**HDA14 Histone deacetylase domain-containing protein in Glycine max**

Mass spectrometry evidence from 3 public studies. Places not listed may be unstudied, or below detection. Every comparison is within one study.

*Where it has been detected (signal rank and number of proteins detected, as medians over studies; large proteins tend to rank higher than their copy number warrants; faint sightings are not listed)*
- seed: no. 1700 of 3500 (1 study)
- alternative protein food: no. 2800 of 4300 (1 study)
- leaf: no. 4100 of 7200 (1 study)